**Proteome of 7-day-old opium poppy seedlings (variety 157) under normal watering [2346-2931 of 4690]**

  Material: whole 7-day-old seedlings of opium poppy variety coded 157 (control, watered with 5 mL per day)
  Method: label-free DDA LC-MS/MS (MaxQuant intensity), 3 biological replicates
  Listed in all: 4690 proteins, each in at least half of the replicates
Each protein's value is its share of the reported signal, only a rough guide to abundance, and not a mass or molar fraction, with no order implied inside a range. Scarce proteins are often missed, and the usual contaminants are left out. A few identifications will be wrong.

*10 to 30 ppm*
symbol	protein
C5167_000428	Lipase_GDSL domain-containing protein
C5167_000496	RRM domain-containing protein
C5167_000529	Nfu_N domain-containing protein
C5167_000605	EF-hand domain-containing protein
C5167_000612	AB hydrolase-1 domain-containing protein
C5167_000704	Delta-1-pyrroline-5-carboxylate synthase
C5167_000727	THO1-MOS11 C-terminal domain-containing protein
C5167_000801	Glucan endo-1,3-beta-D-glucosidase
C5167_000803	Uncharacterized protein
C5167_000869	Pyruvate kinase
C5167_000989	Kinesin-like protein
C5167_001027	J domain-containing protein
C5167_001058	Uncharacterized protein
C5167_001193	Uncharacterized protein
C5167_001315	Serine/threonine protein phosphatase 2A regulatory subunit
C5167_001407	Cyclin-dependent kinases regulatory subunit
C5167_001411	SHSP domain-containing protein
C5167_001469	ABC transporter domain-containing protein
C5167_001597	TBCC domain-containing protein 1
C5167_001610	Selenoprotein O
C5167_001844	26S proteasome non-ATPase regulatory subunit 2 homolog
C5167_001894	Ribosomal_S7 domain-containing protein
C5167_001895	Homogentisate phytyltransferase
C5167_001955	Superoxide dismutase
C5167_001996	AAA domain-containing protein
C5167_002046	Uncharacterized protein
C5167_002061	Protein kinase domain-containing protein
C5167_002123	ABC transporter domain-containing protein
C5167_002136	Root phototropism protein 2
C5167_002199	Bis(5-adenosyl)-triphosphatase
C5167_002210	Tyrosinase copper-binding domain-containing protein
C5167_002317	Omp85 domain-containing protein
C5167_002335	Agglutinin domain-containing protein
C5167_002348	sterol 14alpha-demethylase
C5167_002439	PH domain-containing protein
C5167_002469	HMG box domain-containing protein
C5167_002487	LIMR family protein
C5167_002505	LETM1 domain-containing protein
C5167_002535	Peptidyl-prolyl cis-trans isomerase
C5167_002585	Secoisolariciresinol dehydrogenase
C5167_002597	CN hydrolase domain-containing protein
C5167_002649	Ribonucloprotein
C5167_002678	Serine/threonine-protein phosphatase
C5167_002749	DUF1279 domain-containing protein
C5167_002943	VOC domain-containing protein
C5167_002944	S5A_REDUCTASE domain-containing protein
C5167_002967	RRM domain-containing protein
C5167_002985	C2 domain-containing protein
C5167_003033	Methionyl-tRNA synthetase
C5167_003097	AAA domain-containing protein
C5167_003185	Ubiquitinyl hydrolase 1
C5167_003193	DUF4005 domain-containing protein
C5167_003249	10 kDa chaperonin
C5167_003326	Uncharacterized protein
C5167_003333	Glucosidase 2 subunit beta
C5167_003374	NTP_transferase domain-containing protein
C5167_003392	PCI domain-containing protein
C5167_003443	NAC-A/B domain-containing protein
C5167_003449	Transcription elongation factor spt6
C5167_003636	Fatty acid desaturase domain-containing protein
C5167_003811	DUF953 domain-containing protein
C5167_003881	Prefoldin subunit 6
C5167_004423	Mitogen-activated protein kinase
C5167_004510	J domain-containing protein
C5167_004546	WEB family protein
C5167_004551	Uncharacterized protein
C5167_004562	Glycosyltransferase
C5167_004731	RHOMBOID-like protein
C5167_004809	Pre-mRNA cleavage factor Im 25 kDa subunit
C5167_004932	MINDY_DUB domain-containing protein
C5167_004988	HATPase_c domain-containing protein
C5167_005012	Peptidyl-prolyl cis-trans isomerase
C5167_005145	Peptidylprolyl isomerase
C5167_005471	Pro-apoptotic serine protease NMA111
C5167_005494	Bet_v_1 domain-containing protein
C5167_005510	EF-hand domain-containing protein
C5167_005529	Methyltranfer_dom domain-containing protein
C5167_005608	GDT1 family protein
C5167_005880	GOLD domain-containing protein
C5167_006192	Anamorsin homolog
C5167_006211	Nop domain-containing protein
C5167_006217	ABC transmembrane type-1 domain-containing protein
C5167_006394	Alpha-mannosidase
C5167_006453	Single-stranded DNA binding protein Ssb-like OB fold domain-containing protein
C5167_006487	RNA helicase
C5167_006907	1,4-alpha-glucan branching enzyme
C5167_007093	CBS domain-containing protein
C5167_007194	Protein SPIRAL1-like 1
C5167_008086	RRM domain-containing protein
C5167_008118	Protein kinase domain-containing protein
C5167_008144	Uncharacterized protein
C5167_008261	PLAT domain-containing protein
C5167_008331	Uncharacterized protein
C5167_008338	SAP domain-containing protein
C5167_008348	SHSP domain-containing protein
C5167_008407	TFIIB-type domain-containing protein
C5167_008410	Ubiquinol oxidase
C5167_008528	Uncharacterized protein
C5167_008787	Cysteine proteinase inhibitor
C5167_008805	1,3-beta-glucan synthase
C5167_008828	ENT domain-containing protein
C5167_008846	non-specific serine/threonine protein kinase
C5167_008854	Solanesyl diphosphate synthase
C5167_008929	Uncharacterized protein
C5167_008946	EF-hand domain-containing protein
C5167_008966	Acyl-coenzyme A oxidase
C5167_008977	L51_S25_CI-B8 domain-containing protein
C5167_009048	Probable bifunctional methylthioribulose-1-phosphate dehydratase/enolase-phosphatase E1
C5167_009063	Mannan endo-1,4-beta-mannosidase
C5167_009104	Protein MOR1
C5167_009276	Peroxidase
C5167_009350	Peroxidase
C5167_009457	Fe2OG dioxygenase domain-containing protein
C5167_009476	Peptidylprolyl isomerase
C5167_009514	RRM domain-containing protein
C5167_009601	Calcineurin B-like protein
C5167_009905	Cytochrome c oxidase subunit 6a
C5167_009913	Knot1 domain-containing protein
C5167_009922	Xyloglucan endotransglucosylase/hydrolase
C5167_010226	SH3 domain-containing protein
C5167_010228	Squalene synthase
C5167_010236	EF-hand domain-containing protein
C5167_010368	PLCXc domain-containing protein
C5167_010399	PSP domain-containing protein
C5167_010444	FYVE-type domain-containing protein
C5167_010463	T-complex protein 1 subunit eta
C5167_010509	Rhodanese domain-containing protein
C5167_010541	Ubiquitin-like domain-containing protein
C5167_010555	Dehydrin
C5167_010606	UDPGT domain-containing protein
C5167_010685	Snakin-1
C5167_010686	Snakin-1
C5167_010775	UBC core domain-containing protein
C5167_010782	Geranylgeranyl diphosphate synthase
C5167_010788	AMP-binding domain-containing protein
C5167_010965	VID27 domain-containing protein
C5167_011143	NAD-dependent epimerase/dehydratase domain-containing protein
C5167_011149	SEC7 domain-containing protein
C5167_011181	Uncharacterized protein
C5167_011190	MPN domain-containing protein
C5167_011192	Subtilisin-like protease
C5167_011352	Uncharacterized protein
C5167_011369	mRNA cap-binding protein
C5167_011436	RNA polymerase subunit H/Rpb5 C-terminal domain-containing protein
C5167_011441	BED-type domain-containing protein
C5167_011663	S-(hydroxymethyl)glutathione dehydrogenase
C5167_011923	Bet_v_1 domain-containing protein
C5167_011934	DUF538 domain-containing protein
C5167_012177	Lipase_GDSL domain-containing protein
C5167_012193	MPN domain-containing protein
C5167_012208	Peptide N-acetyl-beta-D-glucosaminyl asparaginase amidase A N-terminal domain-containing protein
C5167_012210	Peptide N-acetyl-beta-D-glucosaminyl asparaginase amidase A N-terminal domain-containing protein
C5167_012295	Uncharacterized protein
C5167_012363	Endoglucanase
C5167_012405	Prefoldin subunit 5
C5167_012418	Peptidase A1 domain-containing protein
C5167_012484	ADP,ATP carrier protein
C5167_012556	Lipoyl-binding domain-containing protein
C5167_012575	Ammonium transporter
C5167_012591	Cellulose synthase
C5167_012622	RNA helicase
C5167_012623	BSD2 cysteine rich domain-containing protein
C5167_012639	Nuclear pore complex protein NUP205
C5167_012708	J domain-containing protein
C5167_012723	Sucrose-phosphate synthase
C5167_012871	C6H2-type domain-containing protein
C5167_012872	Lipase_GDSL domain-containing protein
C5167_012883	Uncharacterized protein
C5167_012940	Small nuclear ribonucleoprotein E
C5167_013078	GOLD domain-containing protein
C5167_013225	PMR5N domain-containing protein
C5167_013340	Uncharacterized protein
C5167_013451	60S ribosomal protein L6
C5167_013466	MICOS complex subunit MIC10
C5167_013722	Methionine aminopeptidase
C5167_013752	Zeaxanthin epoxidase, chloroplastic
C5167_013806	CP-type G domain-containing protein
C5167_014032	EF-hand domain-containing protein
C5167_014045	Protein SPA, chloroplastic
C5167_014050	Apyrase
C5167_014068	Choline transporter-like protein
C5167_014069	VWFA domain-containing protein
C5167_014097	Uncharacterized protein
C5167_014165	Vacuolar protein sorting-associated protein 62
C5167_014238	Signal peptidase complex subunit 3
C5167_014301	YTH domain-containing protein
C5167_014370	dTMP kinase
C5167_014420	CBS domain-containing protein
C5167_014589	Coatomer subunit alpha
C5167_014637	Uncharacterized protein
C5167_014973	Prolyl-tRNA synthetase
C5167_015015	Eukaryotic translation initiation factor 3 subunit A
C5167_015025	Tyrosine specific protein phosphatases domain-containing protein
C5167_015029	2Fe-2S ferredoxin-type domain-containing protein
C5167_015067	Peptidyl-prolyl cis-trans isomerase
C5167_015100	GTP-binding protein SAR1A
C5167_015195	SAM domain-containing protein
C5167_015368	Pectinesterase
C5167_015372	Rhodanese domain-containing protein
C5167_015396	Matrin-type domain-containing protein
C5167_015406	UDP-glucose 4-epimerase
C5167_015417	Cyanobacterial aminoacyl-tRNA synthetase CAAD domain-containing protein
C5167_015462	PDZ domain-containing protein
C5167_015590	Uncharacterized protein
C5167_015631	Signal recognition particle subunit SRP72
C5167_015663	Glucan endo-1,3-beta-D-glucosidase
C5167_015684	K Homology domain-containing protein
C5167_015739	L-arabinokinase
C5167_015791	Sialyltransferase-like protein 2
C5167_016875	Protein RALF-like 34
C5167_016934	P-type ATPase A domain-containing protein
C5167_016948	Protein DETOXIFICATION
C5167_016960	Fe2OG dioxygenase domain-containing protein
C5167_017010	Pentacotripeptide-repeat region of PRORP domain-containing protein
C5167_017043	MFS domain-containing protein
C5167_017069	AAA domain-containing protein
C5167_017071	CG-1 domain-containing protein
C5167_017119	DUF7906 domain-containing protein
C5167_017173	ATP citrate synthase
C5167_017239	Peptidase A1 domain-containing protein
C5167_017303	DUF6737 domain-containing protein
C5167_017313	Ferredoxin
C5167_017339	AAI domain-containing protein
C5167_017409	3-ketoacyl-CoA synthase
C5167_017417	Peroxidase
C5167_017460	Phytocyanin domain-containing protein
C5167_017549	RRM domain-containing protein
C5167_017668	Non-specific serine/threonine protein kinase
C5167_017718	Acyl-coenzyme A oxidase
C5167_017921	Nucleolar protein 10
C5167_018109	Cytokinin riboside 5-monophosphate phosphoribohydrolase
C5167_018194	Lipoxygenase
C5167_018198	Hydrolase_4 domain-containing protein
C5167_018282	M20_dimer domain-containing protein
C5167_018396	Saposin B-type domain-containing protein
C5167_018577	Aldo_ket_red domain-containing protein
C5167_018727	PMR5N domain-containing protein
C5167_018739	Uncharacterized protein
C5167_018779	Uncharacterized protein
C5167_019016	DNA topoisomerase I
C5167_019054	Protein disulfide-isomerase
C5167_019196	F-box domain-containing protein
C5167_019298	PKS_ER domain-containing protein
C5167_019320	26S proteasome non-ATPase regulatory subunit 5
C5167_019348	EF-hand domain-containing protein
C5167_019384	Carboxypeptidase
C5167_019411	AB hydrolase-1 domain-containing protein
C5167_019416	Exocyst complex component
C5167_019422	Translocon at the inner envelope membrane of chloroplasts 214
C5167_019588	3-hydroxyisobutyryl-CoA hydrolase
C5167_019655	Uncharacterized protein
C5167_019666	CAAD domain-containing protein
C5167_019806	Malic enzyme
C5167_019844	Proteasome assembly chaperone 3
C5167_019922	Acid phosphatase
C5167_019987	CXXC motif containing zinc binding protein
C5167_020039	Mitochondrial ATP synthase g subunit family protein
C5167_020244	Germin-like protein
C5167_020397	Protein CutA, chloroplastic
C5167_020521	AAA domain-containing protein
C5167_020571	Heparanase-like protein 3
C5167_020627	Peptidyl-prolyl cis-trans isomerase
C5167_020706	Tryptophan synthase
C5167_020722	TRUD domain-containing protein
C5167_020743	AAI domain-containing protein
C5167_020780	Beta-mannosidase
C5167_020880	Acyl carrier protein
C5167_020929	Electron transfer flavoprotein subunit alpha
C5167_020944	type I protein arginine methyltransferase
C5167_020968	NADH dehydrogenase [ubiquinone] iron-sulfur protein 5
C5167_021078	Uncharacterized protein
C5167_021165	WD_REPEATS_REGION domain-containing protein
C5167_021356	Protein kinase domain-containing protein
C5167_021757	glycerol-1-phosphatase
C5167_021760	Macro domain-containing protein
C5167_021791	Carbohydrate kinase PfkB domain-containing protein
C5167_021976	Protein transport protein Sec61 subunit gamma
C5167_022186	Calnexin
C5167_022262	Secoisolariciresinol dehydrogenase
C5167_022407	Uridine kinase
C5167_022411	Phytocyanin domain-containing protein
C5167_022526	Vacuolar protein sorting-associated protein 29
C5167_022545	AB hydrolase-1 domain-containing protein
C5167_022773	tRNA (guanine(26)-N(2))-dimethyltransferase
C5167_022819	HATPase_c domain-containing protein
C5167_022831	N-acetyltransferase domain-containing protein
C5167_022899	UV-B-induced protein At3g17800, chloroplastic
C5167_022930	Allene-oxide cyclase
C5167_022933	Peptidase A1 domain-containing protein
C5167_023246	EF-hand domain-containing protein
C5167_023274	1,3-beta-glucan synthase
C5167_023407	ATP citrate synthase
C5167_023434	Oleosin
C5167_023534	DhaK domain-containing protein
C5167_023588	Peptidase_M3 domain-containing protein
C5167_023600	5-deoxynucleotidase
C5167_023713	DUF2012 domain-containing protein
C5167_023721	CYTH domain-containing protein
C5167_023841	AMP-binding domain-containing protein
C5167_023869	Protein kinase domain-containing protein
C5167_023925	Uncharacterized protein
C5167_023965	SAP domain-containing protein
C5167_023994	Beta-galactosidase
C5167_024143	FYVE-type domain-containing protein
C5167_024144	VHS domain-containing protein
C5167_024146	Aldo_ket_red domain-containing protein
C5167_024171	K Homology domain-containing protein
C5167_024200	BZIP domain-containing protein
C5167_024293	Uncharacterized protein
C5167_024333	DUF642 domain-containing protein
C5167_024344	Actin-related protein 7
C5167_024534	EGF-like domain-containing protein
C5167_024562	Pre-mRNA-processing protein 40A
C5167_024598	Protein kinase domain-containing protein
C5167_024620	Peptidase A1 domain-containing protein
C5167_024657	Peptidylprolyl isomerase
C5167_024660	Mitochondrial uncoupling protein 5-like
C5167_024673	Lactamase_B domain-containing protein
C5167_024676	RRM domain-containing protein
C5167_024694	ABC1 domain-containing protein
C5167_024724	N-acetyltransferase domain-containing protein
C5167_024734	Translation elongation factor P/YeiP central domain-containing protein
C5167_024820	Alpha-galactosidase
C5167_024933	Alpha-soluble NSF attachment protein
C5167_025119	PCI domain-containing protein
C5167_025408	Bacterial surface antigen (D15) domain-containing protein
C5167_025527	MIR domain-containing protein
C5167_025572	Transaldolase
C5167_025754	Protein kinase domain-containing protein
C5167_025807	N-acetyltransferase domain-containing protein
C5167_025962	Glutamine amidotransferase type-1 domain-containing protein
C5167_025976	Protein FAM136A
C5167_031339	Antimicrobial peptide 1
C5167_031361	OBG-type G domain-containing protein
C5167_031367	J domain-containing protein
C5167_031370	Superoxide dismutase
C5167_031401	CN hydrolase domain-containing protein
C5167_031458	Acetyltransferase component of pyruvate dehydrogenase complex
C5167_031492	K Homology domain-containing protein
C5167_031504	RNA helicase
C5167_031536	Signal recognition particle 54 kDa protein
C5167_031626	Nucleosome assembly protein
C5167_031658	Germin-like protein
C5167_031782	Protein TIC 22-like, chloroplastic
C5167_031799	Tryptophanyl-tRNA synthetase
C5167_031857	Hexosyltransferase
C5167_031900	Uncharacterized protein
C5167_031910	RIN4 pathogenic type III effector avirulence factor Avr cleavage site domain-containing protein
C5167_031960	dihydroxy-acid dehydratase
C5167_032209	Thioredoxin domain-containing protein
C5167_032222	Palmitoyl-protein thioesterase 1
C5167_032261	Ubiquitin carboxyl-terminal hydrolase
C5167_032319	Phytocyanin domain-containing protein
C5167_032366	MI domain-containing protein
C5167_032409	Methyltransferase
C5167_032424	AAI domain-containing protein
C5167_032431	M20_dimer domain-containing protein
C5167_032475	Molybdopterin molybdenumtransferase
C5167_032485	NAD(P)-bd_dom domain-containing protein
C5167_032496	Uncharacterized protein
C5167_032542	Transmembrane protein 120 homolog
C5167_032548	Glycerol-3-phosphate 1-O-acyltransferase
C5167_032668	MFS domain-containing protein
C5167_032777	Calmodulin-binding protein
C5167_032814	PG_binding_1 domain-containing protein
C5167_032959	PABS domain-containing protein
C5167_033013	NADH-u_ox-rdase domain-containing protein
C5167_033034	Tubulin alpha chain
C5167_033091	C3HC-type domain-containing protein
C5167_033156	COP9 signalosome complex subunit 3
C5167_033178	Uncharacterized protein
C5167_033372	Vac14_Fig4_bd domain-containing protein
C5167_033383	Uncharacterized protein
C5167_033391	Thioesterase domain-containing protein
C5167_033401	BRO1 domain-containing protein
C5167_033407	Protein CASP
C5167_033429	S1 motif domain-containing protein
C5167_033438	Cell division cycle 5-like protein
C5167_033781	Uncharacterized protein
C5167_033976	Protein-serine/threonine phosphatase
C5167_033999	ATP-dependent RNA helicase
C5167_034014	AAA+ ATPase domain-containing protein
C5167_034136	Eukaryotic translation initiation factor 3 subunit B
C5167_034210	CS domain-containing protein
C5167_034490	NAD(P)-bd_dom domain-containing protein
C5167_034604	Carboxypeptidase
C5167_034721	Transcription elongation factor SPT5
C5167_034747	2Fe-2S ferredoxin-type domain-containing protein
C5167_034748	Aminotran_1_2 domain-containing protein
C5167_034852	Protein kinase domain-containing protein
C5167_034879	Uncharacterized protein
C5167_034934	Thioredoxin-dependent peroxiredoxin
C5167_035143	BIG2 domain-containing protein
C5167_035256	J domain-containing protein
C5167_035296	Uncharacterized protein
C5167_035374	Cell division topological specificity factor MinE
C5167_035457	Leucine-rich repeat-containing N-terminal plant-type domain-containing protein
C5167_035556	Tyrosine decarboxylase
C5167_036334	Secoisolariciresinol dehydrogenase
C5167_036428	FBD domain-containing protein
C5167_036459	Subtilisin-like protease SBT2.2
C5167_036474	Tyrosinase copper-binding domain-containing protein
C5167_036667	EXPERA domain-containing protein
C5167_036736	Non-specific serine/threonine protein kinase
C5167_036865	WD_REPEATS_REGION domain-containing protein
C5167_036913	4-alpha-glucanotransferase
C5167_037001	Protein FATTY ACID EXPORT 1, chloroplastic
C5167_037063	Metalloenzyme domain-containing protein
C5167_037378	RRM domain-containing protein
C5167_037459	Protein kinase domain-containing protein
C5167_037515	Uncharacterized protein
C5167_037550	Protein RER1
C5167_037655	DNA helicase
C5167_037676	Leucine-rich repeat-containing N-terminal plant-type domain-containing protein
C5167_037733	Uncharacterized protein
C5167_037824	AIG1-type G domain-containing protein
C5167_037977	DUF295 domain-containing protein
C5167_037992	Coiled-coil domain-containing protein
C5167_038073	RPOLD domain-containing protein
C5167_038092	S-methyl-5-thioribose kinase
C5167_038169	Methyltransf_21 domain-containing protein
C5167_038210	L-ascorbate oxidase
C5167_038274	Sec3-PIP2_bind domain-containing protein
C5167_038309	DNA topoisomerase (ATP-hydrolyzing)
C5167_038378	Conserved oligomeric Golgi complex subunit 5
C5167_038426	4Fe-4S ferredoxin-type domain-containing protein
C5167_038704	Mitochondrial import inner membrane translocase subunit TIM17-2-like
C5167_038726	S1 motif domain-containing protein
C5167_038740	AT-hook motif nuclear-localized protein
C5167_038782	Peptide-methionine (R)-S-oxide reductase
C5167_038799	Non-specific serine/threonine protein kinase
C5167_038800	Protodermal factor 1
C5167_038804	UDP-glucose 4,6-dehydratase
C5167_038924	Small nuclear ribonucleoprotein Sm D1
C5167_038938	Enhancer of mRNA-decapping protein 4 WD40 repeat region domain-containing protein
C5167_038977	Indole-3-glycerol-phosphate synthase
C5167_038981	O-fucosyltransferase family protein
C5167_039011	Smr domain-containing protein
C5167_039155	PB1 domain-containing protein
C5167_039202	Uncharacterized protein
C5167_039308	Lactoylglutathione lyase
C5167_039318	WD_REPEATS_REGION domain-containing protein
C5167_039396	Foie-gras_1 domain-containing protein
C5167_039445	Uncharacterized protein
C5167_039448	Thioredoxin domain-containing protein
C5167_039450	Allantoinase
C5167_039460	DUF1421 domain-containing protein
C5167_039524	Uncharacterized protein
C5167_039654	Thioredoxin domain-containing protein
C5167_039771	Coatomer subunit epsilon
C5167_039799	PKS_ER domain-containing protein
C5167_040122	Cystatin domain-containing protein
C5167_040180	Gnk2-homologous domain-containing protein
C5167_040265	Secoisolariciresinol dehydrogenase
C5167_040314	CULLIN_2 domain-containing protein
C5167_040341	PPO1_KFDV domain-containing protein
C5167_040353	NnrU domain-containing protein
C5167_040464	DNA-directed RNA polymerase subunit beta
C5167_040548	Bet_v_1 domain-containing protein
C5167_040715	UDPGT domain-containing protein
C5167_040901	Tyrosinase copper-binding domain-containing protein
C5167_040915	GTP cyclohydrolase II
C5167_040980	Bet_v_1 domain-containing protein
C5167_041016	Serine/threonine-protein kinase TOR
C5167_041030	Uncharacterized protein
C5167_041089	Bet_v_1 domain-containing protein
C5167_041122	LrgB-like protein
C5167_041196	Secoisolariciresinol dehydrogenase
C5167_041246	Uncharacterized protein
C5167_041344	PB1 domain-containing protein
C5167_042241	MHD domain-containing protein
C5167_042271	Pyr_redox_2 domain-containing protein
C5167_042375	CREG-like beta-barrel domain-containing protein
C5167_042440	Aldose 1-epimerase
C5167_042472	Uncharacterized protein
C5167_042568	C2 domain-containing protein
C5167_042618	Serine/threonine-protein phosphatase
C5167_042650	Smr domain-containing protein
C5167_042707	B12D protein
C5167_042727	Uncharacterized protein
C5167_042844	Rubisco accumulation factor 1 C-terminal domain-containing protein
C5167_043103	MSP domain-containing protein
C5167_043361	ATP-dependent Clp protease proteolytic subunit
C5167_043445	ACB domain-containing protein
C5167_043541	Peptidyl-prolyl cis-trans isomerase
C5167_043632	Protein kinase domain-containing protein
C5167_043771	WD_REPEATS_REGION domain-containing protein
C5167_043790	DUF862 domain-containing protein
C5167_043819	Alcohol dehydrogenase class-3
C5167_043902	PITH domain-containing protein
C5167_043927	Prefoldin subunit 4
C5167_043941	3-ketoacyl-CoA synthase
C5167_043951	DJ-1/PfpI domain-containing protein
C5167_044002	Thiaminase-2/PQQC domain-containing protein
C5167_044106	Ketoreductase domain-containing protein
C5167_044215	AAI domain-containing protein
C5167_044290	Thaumatin-like protein
C5167_044376	Asparagine--tRNA ligase
C5167_044500	Translation machinery-associated protein 22
C5167_044564	Uncharacterized protein
C5167_044662	RNA helicase
C5167_045055	Endoglucanase
C5167_045160	Galactose mutarotase N-terminal barrel domain-containing protein
C5167_045211	Uncharacterized protein
C5167_045216	SOUL heme-binding protein
C5167_045232	Iron-sulfur cluster biosynthesis family protein
C5167_045343	Nardilysin-like
C5167_045377	Protein kinase domain-containing protein
C5167_045430	LEA_2 domain-containing protein
C5167_045558	DNA gyrase subunit B
C5167_045643	mRNA cap-binding protein
C5167_045681	CCT-theta
C5167_045682	Uncharacterized protein
C5167_045693	4-coumarate--CoA ligase
C5167_045742	C2H2-type domain-containing protein
C5167_045751	O-fucosyltransferase family protein
C5167_045767	Eukaryotic translation initiation factor 3 subunit I
C5167_045798	Annexin
C5167_045871	J domain-containing protein
C5167_045878	1-acylglycerol-3-phosphate O-acyltransferase
C5167_045884	RRM domain-containing protein
C5167_045985	Importin N-terminal domain-containing protein
C5167_046007	Oxidored_q6 domain-containing protein
C5167_046054	Formyltetrahydrofolate synthetase
C5167_046059	Peroxidase
C5167_046304	GHMP_kinases_N domain-containing protein
C5167_046333	C3H1-type domain-containing protein
C5167_046448	Beta-galactosidase
C5167_046450	FAS1 domain-containing protein
C5167_046521	Thioredoxin domain-containing protein
C5167_046616	Bulb-type lectin domain-containing protein
C5167_046745	Pre-mRNA-splicing factor SYF1
C5167_046846	Ferredoxin
C5167_046904	40S ribosomal protein S17
C5167_046932	Uricase
C5167_046963	Expp1 protein
C5167_047081	LIM zinc-binding domain-containing protein
C5167_047100	Adenylosuccinate lyase
C5167_047114	Uncharacterized protein
C5167_047184	Methionyl-tRNA formyltransferase, mitochondrial
C5167_047261	Glutaredoxin domain-containing protein
C5167_047447	Vacuolar protein sorting-associated protein 26
C5167_047484	DNA (cytosine-5-)-methyltransferase
C5167_047485	RRM domain-containing protein
C5167_047531	Aldo_ket_red domain-containing protein
C5167_047674	Glycosyltransferase
C5167_047694	Mitochondrial carrier protein
C5167_047890	Component of oligomeric Golgi complex 7
C5167_047985	CbiA domain-containing protein
C5167_048017	5-amino-6-(5-phosphoribosylamino)uracil reductase
C5167_048079	UDP-N-acetylmuramoyl-L-alanyl-D-glutamate--2,6-diaminopimelate ligase MurE homolog, chloroplastic
C5167_048147	BAHD acyltransferase
C5167_048319	Signal recognition particle 19 kDa protein
C5167_048353	Phytocyanin domain-containing protein
C5167_048510	Glutathione transferase
C5167_048619	ZnF_CDGSH domain-containing protein
C5167_048628	SHSP domain-containing protein
C5167_048660	Lipase_GDSL domain-containing protein
C5167_048705	DUF1499 domain-containing protein
C5167_048739	Anaphase-promoting complex subunit 4 WD40 domain-containing protein
C5167_049189	ADP-ribosylation factor 1
C5167_049192	WD repeat-containing protein 75 second beta-propeller domain-containing protein
C5167_049200	Exo84_C domain-containing protein
C5167_049254	DUF2470 domain-containing protein
C5167_049410	VHS domain-containing protein
C5167_049422	DUF1995 domain-containing protein
C5167_049516	Myb-like domain-containing protein
C5167_049695	RNA_pol_L_2 domain-containing protein
C5167_049785	EF-hand domain-containing protein
C5167_049826	Methyltransferase
C5167_049878	Uncharacterized protein
C5167_049890	Uncharacterized protein
C5167_049903	DUF642 domain-containing protein
C5167_049972	Calycin-like protein
C5167_049975	NADH dehydrogenase [ubiquinone] 1 alpha subcomplex subunit 13
C5167_050223	Transmembrane protein 33 homolog
C5167_050463	Uncharacterized protein
C5167_050530	TCP domain-containing protein
C5167_050554	Fibrillarin
C5167_050599	DUF6817 domain-containing protein
C5167_050690	Methionine aminopeptidase 2
C5167_050709	Arf-GAP domain-containing protein
C5167_051044	Superoxide dismutase
C5167_051116	4-coumarate--CoA ligase
CYN	Cyanate hydratase
LSM3	U6 snRNA-associated Sm-like protein LSm3